Oryza sativa Os03g0249400 – Os03g0249400 protein

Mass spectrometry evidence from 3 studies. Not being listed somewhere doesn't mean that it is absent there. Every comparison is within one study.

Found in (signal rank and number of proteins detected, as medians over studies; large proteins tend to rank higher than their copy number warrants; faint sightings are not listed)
• seedling — no. 730 of 4200 (1 study)
• seed — no. 1600 of 6000 (1 study)
• leaf — no. 2000 of 7700 (2 studies, 1600 to 2300)